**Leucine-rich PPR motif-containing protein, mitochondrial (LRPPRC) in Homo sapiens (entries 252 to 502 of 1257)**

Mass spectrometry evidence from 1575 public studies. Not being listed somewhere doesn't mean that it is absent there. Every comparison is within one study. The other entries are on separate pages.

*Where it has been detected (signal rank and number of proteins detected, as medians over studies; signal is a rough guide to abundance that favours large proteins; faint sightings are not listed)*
- MKL-1 cells (Homo sapiens with Merkel cell polyomavirus) | #130 of 3900 (1 study)
- ACHN cells | #120 of 3400 (1 study)
- iris | #110 of 2800 (1 study)
- 22Rv1 cells | #140 of 5100 (9 studies, middle half 120 to 400)
- bone marrow stromal stem cells | #120 of 3700 (1 study)
- HEK293T cells (Homo sapiens with Severe acute respiratory syndrome coronavirus 2) | #150 of 5200 (1 study)
- LNCaP AI cells | #170 of 6700 (1 study)
- CD34+ hematopoietic stem/progenitor cells | #170 of 7000 (1 study)
- SW48 cells | #120 of 3400 (1 study)
- A-498 cells | #150 of 5300 (2 studies, 100 to 200)
- A2780 cells | #160 of 6100 (4 studies, 60 to 200)
- ChiPS4 cells | #130 of 3900 (1 study)
- Caco-2 cells | #140 of 4500 (7 studies, 37 to 680)
- MKN45 cells | #100 of 2400 (1 study)
- ovarian carcinoma | #140 of 4400 (1 study)
- HepG2 cells | #160 of 5700 (22 studies, middle half 54 to 250)
- Calu-3 cells (Homo sapiens with Severe acute respiratory syndrome coronavirus 2) | #180 of 7400 (4 studies, 45 to 650)
- monocyte-derived mature dendritic cells (Homo sapiens with Human alphaherpesvirus 1) | #130 of 3900 (1 study)
- HUVEC-CS cells | #160 of 5900 (1 study)
- colon goblet cells | #170 of 6800 (1 study)
- LM2 cells | #180 of 7400 (1 study)
- peripheral blood AML blasts | #160 of 5500 (1 study)
- H292 cells | #89 of 1700 (1 study)
- HCC827 cells | #150 of 4500 (2 studies, 14 to 280)
- right atrium | #160 of 5200 (2 studies, 120 to 200)
- IGROV1 cells | #160 of 5200 (1 study)
- oocytes | #97 of 1900 (1 study)
- breast cell lines | #110 of 2300 (1 study)
- H9 embryonic stem cells | #150 of 4600 (1 study)
- DU145 cells | #180 of 6200 (2 studies, 100 to 250)
- luminal progenitor cells | #170 of 5800 (1 study)
- RD cells | #200 of 7700 (2 studies, 39 to 360)
- patient-derived tumoroids | #180 of 6600 (1 study)
- trophoblast stem cells | #160 of 5200 (2 studies, 45 to 280)
- Mast97 cells | #210 of 8700 (1 study)
- LM3 cells | #170 of 5300 (1 study)
- OCI cells | #120 of 2900 (1 study)
- ABC-1 cells | #130 of 3300 (1 study)
- OCI-AML3 cells | #150 of 4300 (3 studies, 66 to 410)
- SUM159PT cells | #170 of 5600 (6 studies, 37 to 500)
- BE(2)-C cells | #170 of 5400 (2 studies, 120 to 220)
- pleura | #180 of 5500 (1 study)
- DKFZ-BT66 cells | #180 of 5700 (1 study)
- MDA-MB-231 cells | #160 of 4300 (38 studies, middle half 73 to 450)
- OCI-AML2 cells | #170 of 5200 (2 studies)
- JSQ-3 cells | #140 of 3300 (1 study)
- adipose tissue mast cells | #130 of 3000 (1 study)
- mammary xenograft tumor (Homo sapiens with Mus musculus) | #220 of 8100 (1 study)
- CD34+ bone marrow cells | #150 of 4100 (1 study)
- colon mucosa | #150 of 3700 (4 studies, 120 to 210)
- LUHMES cells | #170 of 4700 (2 studies, 54 to 280)
- MM.1S cells | #180 of 5600 (8 studies, middle half 64 to 360)
- synovial membrane | #200 of 7000 (1 study)
- QH cells | #140 of 3500 (1 study)
- HPAC cells | #120 of 2400 (3 studies, 92 to 160)
- head and neck squamous cell carcinoma tumor | #240 of 9200 (1 study)
- HLE-B3 cells | #170 of 4600 (1 study)
- gastric tumor tissue | #95 of 1500 (1 study)
- HEK293T cells | #180 of 5100 (48 studies, middle half 120 to 380)
- iPSC-derived cardioids | #170 of 4600 (1 study)
- tumor | #200 of 6200 (1 study)
- pancreatic stellate cells | #160 of 4200 (1 study)
- iPSC-derived astrocytes (Homo sapiens with JC polyomavirus) | #220 of 7600 (1 study)
- podocytes | #130 of 2700 (2 studies, 120 to 140)
- KM12C cells | #210 of 6800 (1 study)
- CCRF-CEM cells | #150 of 3600 (1 study)
- Huh7 cells | #210 of 6900 (13 studies, middle half 120 to 310)
- C1R cells | #120 of 2200 (1 study)
- bone marrow mesenchymal progenitor cells | #150 of 3500 (1 study)
- transplanted colon organoids | #180 of 4700 (1 study)
- CA1 region of hippocampus | #190 of 5300 (1 study)
- H441 cells | #230 of 7600 (3 studies, 170 to 420)
- BT-474 cells | #200 of 5800 (4 studies, 12 to 550)
- WPMY-1 cells | #140 of 3100 (1 study)
- colorectal cancer organoids | #180 of 4600 (4 studies, 12 to 400)
- SH-SY5Y cells | #220 of 7100 (15 studies, middle half 64 to 340)
- skin mast cells | #140 of 2900 (1 study)
- pancreatic cancer cell lines | #160 of 3500 (1 study)
- UMRC-2 cells | #130 of 2400 (1 study)
- MKN cells | #130 of 2200 (1 study)
- PANC-1 cells | #170 of 3800 (10 studies, middle half 120 to 290)
- colorectal tumor | #170 of 4000 (5 studies, 110 to 540)
- placenta barrier model | #230 of 7000 (1 study)
- left atrium | #200 of 5300 (1 study)
- NB1 cells | #250 of 8300 (2 studies, 40 to 460)
- OE33 cells | #180 of 4600 (2 studies, 140 to 230)
- MNT-1 cells | #210 of 5800 (2 studies, 87 to 330)
- left ventricle | #200 of 5000 (5 studies, 160 to 610)
- organotypic epidermis | #230 of 6700 (1 study)
- ovarian tumor | #240 of 7300 (3 studies, 150 to 600)
- HPNE cells | #200 of 4900 (1 study)
- endothelial cells | #140 of 2700 (2 studies, 53 to 240)
- K562 cells | #220 of 5900 (24 studies, middle half 68 to 310)
- left atrial appendage | #130 of 2200 (1 study)
- HFFF2 cells | #230 of 6700 (1 study)
- Hs 766T cells | #140 of 2400 (2 studies, 140 to 150)
- cortical organoids | #200 of 4900 (4 studies, 58 to 340)
- dermal microvascular endothelial cells | #240 of 6700 (2 studies, 66 to 410)
- BT-20 cells | #230 of 6000 (2 studies, 26 to 420)
- hTERT RPE-1 cells | #250 of 7100 (3 studies, 47 to 1100)
- hESC-derived organoids | #250 of 7200 (1 study)
- HAP1 cells | #240 of 7000 (12 studies, middle half 62 to 370)
- RPMI-8226 cells | #210 of 4900 (3 studies, 49 to 220)
- LOUCY cells | #180 of 3600 (1 study)
- HFE cells | #120 of 1700 (1 study)
- THP-1 macrophages | #210 of 4800 (9 studies, middle half 110 to 620)
- U-87 MG cells | #220 of 5200 (4 studies, 110 to 390)
- iPSC-derived cardiomyocytes | #200 of 4600 (8 studies, middle half 180 to 310)
- N/TERT keratinocytes | #210 of 4700 (1 study)
- lentoid bodies | #280 of 8700 (1 study)
- CD4+CCR6+ T cells | #210 of 5000 (1 study)
- P12-ICHIKAWA cells | #180 of 3300 (1 study)
- hepatic progenitor cells | #180 of 3400 (1 study)
- HBEC3-KT cells | #210 of 4600 (1 study)
- CHP-212 cells | #140 of 1900 (1 study)
- dermal lymphatic endothelial cells | #210 of 4600 (1 study)
- Huh1 cells | #240 of 5900 (2 studies, 36 to 440)
- T47D cells | #200 of 4300 (8 studies, middle half 62 to 270)
- VCaP cells | #250 of 6300 (2 studies, 120 to 380)
- HCC38 cells | #97 of 960 (1 study)
- monocyte-derived mature dendritic cells (Homo sapiens with Human alphaherpesvirus 2) | #200 of 3900 (1 study)
- peripheral blood mononuclear cells | #240 of 5900 (5 studies, 190 to 1300)
- brain microvascular endothelial cells | #220 of 4900 (5 studies, 170 to 480)
- SCC61 cells | #180 of 3300 (1 study)
- Caki-1 cells | #150 of 2200 (3 studies, 99 to 160)
- stem cell-derived cardiomyocyte aggregates | #200 of 4000 (1 study)
- HD-MB03 cells | #220 of 4300 (2 studies, 200 to 230)
- cardiac microtissue | #200 of 3300 (1 study)
- MEG-01 cells | #290 of 7300 (2 studies, 280 to 300)
- MCF7 cells | #220 of 4000 (37 studies, middle half 98 to 380)
- Merkel cell carcinoma xenograft tumor (Homo sapiens with Mus musculus) | #350 of 11000 (1 study)
- ascending colon | #160 of 2300 (1 study)
- OV81.2 cells | #290 of 7200 (1 study)
- THP-1 cells | #230 of 4400 (20 studies, middle half 66 to 320)
- PC-3 and PC-3M cells | #180 of 2600 (1 study)
- OVSAHO cells | #250 of 5000 (1 study)
- adrenal medulla | #170 of 2400 (1 study)
- pluripotent stem cells | #260 of 5600 (1 study)
- cholangiocytes | #300 of 7500 (1 study)
- HSB-2 cells | #200 of 3300 (1 study)
- premotor cortex | #210 of 3700 (1 study)
- NCI-H838 cells | #200 of 3100 (1 study)
- HPAF-II cells | #190 of 2700 (3 studies, 170 to 220)
- T-REx-293 cells | #300 of 7100 (2 studies, 160 to 440)
- T-ALL cells | #250 of 4800 (2 studies, 100 to 390)
- glioma stem cells | #300 of 7000 (3 studies, 270 to 830)
- neural stem cells | #330 of 8400 (2 studies, 210 to 460)
- colon organoids | #210 of 3300 (3 studies, 27 to 1100)
- hippocampal graft (Homo sapiens with Mus musculus) | #320 of 7600 (1 study)
- intrahepatic cholangiocarcinoma cell lines | #190 of 2700 (1 study)
- HMC3 cells | #330 of 8100 (2 studies, 270 to 400)
- MRC-5 cells | #260 of 4700 (2 studies, 140 to 380)
- ACH-3P cells | #190 of 2600 (1 study)
- H1299 cells | #320 of 7300 (3 studies, 230 to 490)
- pancreas | #250 of 4500 (5 studies, 220 to 630)
- AML blasts | #290 of 5800 (2 studies, 200 to 380)
- RPTEC/TERT1 cells | #220 of 3300 (2 studies, 210 to 230)
- AMO-1 cells | #240 of 3900 (2 studies)
- iPSC-derived microglia | #260 of 4800 (4 studies, 50 to 840)
- CaOV3 cells | #270 of 5000 (1 study)
- HEK293 cells | #280 of 5300 (54 studies, middle half 150 to 450)
- LGG275 astrocytoma cells | #280 of 5300 (1 study)
- U251 cells | #290 of 5400 (3 studies, 130 to 530)
- fibroblasts | #300 of 5700 (6 studies, 160 to 700)
- low-density neutrophils | #220 of 3200 (1 study)
- HPDE cells | #200 of 2500 (1 study)
- activated CD4+ T cells | #230 of 3400 (1 study)
- NCI-H2030 cells | #300 of 5600 (2 studies, 260 to 330)
- iPSC-derived cardiomyocyte differentiation culture | #260 of 4400 (1 study)
- A375 cells | #300 of 5600 (16 studies, middle half 180 to 510)
- AGS cells | #290 of 5300 (3 studies, 260 to 350)
- prostate cancer cells | #270 of 4500 (4 studies, 64 to 880)
- MOLM-13 cells | #280 of 4800 (4 studies, 71 to 360)
- SGBS preadipocytes | #200 of 2600 (1 study)
- medulloblastoma | #350 of 7700 (2 studies, 250 to 450)
- HT-29 cells | #340 of 7100 (6 studies, 92 to 540)
- JHOC-5 cells | #330 of 6900 (2 studies, 310 to 350)
- Ishikawa cells | #300 of 5400 (2 studies, 110 to 480)
- iPSC-derived astrocytes | #330 of 6800 (4 studies, 75 to 780)
- HK-2 cells (Homo sapiens with Severe acute respiratory syndrome coronavirus 2) | #270 of 4300 (1 study)
- H460 cells | #280 of 4800 (2 studies, 270 to 290)
- neural progenitor cells | #310 of 5700 (5 studies, 240 to 1100)
- peripheral blood leukocytes | #260 of 4100 (1 study)
- colorectal adenoma | #300 of 5200 (2 studies, 270 to 320)
- KURAMOCHI cells | #300 of 5100 (1 study)
- EA.hy926 cells | #370 of 7900 (2 studies, 260 to 480)
- cancer-associated fibroblasts | #340 of 6700 (2 studies, 85 to 600)
- nasal epithelium ALI culture | #280 of 4300 (1 study)
- ECRF24 cells | #250 of 3300 (1 study)
- Capan-2 cells | #210 of 2400 (3 studies, 180 to 260)
- BeWo b30 cells | #270 of 4000 (1 study)
- pancreatic β-like cell spheroids | #210 of 2400 (1 study)
- honeycomb cyst airway | #260 of 3500 (1 study)
- foreskin fibroblasts | #240 of 3000 (3 studies, 110 to 680)
- paraganglioma | #260 of 3500 (1 study)
- heart left ventricle | #240 of 3100 (5 studies, 81 to 500)
- nasal epithelium ALI culture (Homo sapiens with Severe acute respiratory syndrome coronavirus 2) | #290 of 4300 (1 study)
- iPSC-derived podocytes | #260 of 3400 (1 study)
- NIH:OVCAR-3 cells | #310 of 4900 (1 study)
- ALL-SIL cells | #250 of 3300 (1 study)
- monocyte-derived mature dendritic cells | #280 of 3900 (1 study)
- CD4+ T cells | #320 of 5200 (4 studies, 170 to 600)
- ES-2 cells | #310 of 4800 (1 study)
- A431 cells | #360 of 6200 (4 studies, 210 to 580)
- skin-derived mast cells | #290 of 4100 (1 study)
- MelJuSo cells | #330 of 5000 (2 studies, 120 to 530)
- iPSC-derived neurons | #380 of 6800 (6 studies, 110 to 670)
- 143B cells | #310 of 4500 (1 study)
- limbal epithelial stem cells | #300 of 4100 (1 study)
- HSC-6 cells | #260 of 3200 (1 study)
- SK-MEL-239 cells | #320 of 4700 (1 study)
- pancreatic ductal adenocarcinoma cells | #180 of 1400 (1 study)
- RPE1 cells | #260 of 3000 (6 studies, 71 to 480)
- KARPAS-45 cells | #270 of 3400 (1 study)
- BJ-5ta cells | #380 of 6400 (1 study)
- hepatocytes | #280 of 3500 (7 studies, 210 to 800)
- liver metastasis | #400 of 7000 (1 study)
- OVCAR-3 cells | #410 of 7300 (3 studies, 200 to 440)
- brown adipocytes | #260 of 3100 (1 study)
- NCI-H1975 cells | #350 of 5500 (2 studies, 110 to 600)
- EBC-1 cells | #340 of 5000 (2 studies, 180 to 490)
- metastatic tumor | #220 of 2100 (1 study)
- epithelial cells | #260 of 2900 (1 study)
- imBMEP-A cells | #280 of 3500 (1 study)
- midbrain organoids | #320 of 4400 (2 studies, 140 to 490)
- synovial fibroblasts | #370 of 6000 (1 study)
- KM12SM cells | #400 of 6700 (1 study)
- SK-MEL-2 cells | #400 of 6600 (1 study)
- SK-OV-3 cells | #330 of 4400 (4 studies, 150 to 800)
- pluripotent stem cell-derived neurons | #310 of 4100 (1 study)
- gingival epithelial cells | #170 of 1100 (1 study)
- MV4-11 cells | #390 of 6300 (6 studies, 68 to 480)
- DAOY cells | #380 of 5900 (2 studies, 280 to 480)
- skeletal muscle myotubes | #290 of 3400 (2 studies, 70 to 510)
- cytotrophoblast progenitor cells | #270 of 2900 (1 study)
- LN-229 cells | #220 of 2000 (2 studies, 200 to 240)
- granulosa cells | #320 of 4000 (4 studies, 79 to 770)
- ileum | #300 of 3500 (1 study)
- pancreatic tumor epithelium | #280 of 3200 (1 study)
- intestinal organoid monolayers (Homo sapiens with microbial community) | #400 of 6300 (1 study)
- OVCAR-8 cells | #330 of 4100 (2 studies, 290 to 360)
- MCF10A cells | #300 of 3400 (11 studies, middle half 180 to 440)
- MFM223 and MDA-MB-231 cells | #420 of 6900 (1 study)
- occipital artery | #330 of 4200 (1 study)
- MOLT-16 cells | #300 of 3400 (1 study)
- breast tumor | #310 of 3700 (8 studies, middle half 270 to 660)
- ReN-derived astrocytes | #250 of 2300 (1 study)
- jejunal enteroids | #420 of 6700 (1 study)
- trophectoderm stem cells | #280 of 3000 (1 study)
- LS174T cells | #360 of 4700 (2 studies, 190 to 520)
- medulloblastoma tumor | #470 of 8300 (1 study)